Title: C-type lectin domain family 3 member A (Clec3a) in Mus musculus [Q9EPW4]

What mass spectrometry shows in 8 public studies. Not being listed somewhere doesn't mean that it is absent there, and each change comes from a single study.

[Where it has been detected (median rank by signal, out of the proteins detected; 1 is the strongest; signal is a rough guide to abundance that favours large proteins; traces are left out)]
• nucleus pulposus	no. 14 of 4300 (1 study)
• synovial fluid	no. 560 of 2000 (1 study)
• forepaw	no. 1100 of 3500 (1 study)
• cochlea	no. 780 of 1500 (1 study)
• ear dermis	no. 1100 of 2000 (1 study)
• tendon	no. 1600 of 3000 (2 studies, 1500 to 1700)
• thoracic aorta	no. 2900 of 7900 (1 study)

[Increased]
• cochleae of male BALB/c mice vs cochleae of adult male BALB/c mice | neonatal vs normal-hearing adult | quantified only in Neonate (n=3)

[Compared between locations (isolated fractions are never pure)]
• soleus muscle of mice, dissected into parts | tendon vs central muscle | quantified only in tendon (n=4)
• soleus muscle of mice, dissected into parts | tendon vs muscle-tendon junction | quantified only in tendon (n=4)